## TNRC6A (Trinucleotide repeat containing adaptor 6A), Chlorocebus sabaeus

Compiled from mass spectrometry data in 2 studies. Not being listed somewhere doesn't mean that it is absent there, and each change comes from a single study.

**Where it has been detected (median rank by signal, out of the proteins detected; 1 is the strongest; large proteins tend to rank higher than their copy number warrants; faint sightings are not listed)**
Vero E6 cells (Chlorocebus sabaeus with Severe acute respiratory syndrome coronavirus 2)  rank 3700 of 6100 (1 study)
Vero E6 cells  rank 4000 of 6100 (1 study)
COS-7 cells  rank 5300 of 7900 (1 study)